I79_015451 (FYVE and coiled-coil domain-containing protein 1), Cricetulus griseus

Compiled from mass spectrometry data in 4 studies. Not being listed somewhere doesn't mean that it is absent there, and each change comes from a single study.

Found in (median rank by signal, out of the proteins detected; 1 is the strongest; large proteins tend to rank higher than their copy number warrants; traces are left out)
* CHO-K1 cells: rank 1100 of 4400 (3 studies, 840 to 2300)
* CHO-K1GS cells: rank 2300 of 4700 (1 study)

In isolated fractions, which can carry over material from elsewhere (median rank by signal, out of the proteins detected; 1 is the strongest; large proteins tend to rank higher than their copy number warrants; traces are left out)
* CHO cells, subcellular fractions pooled: rank 640 of 4600 (1 study)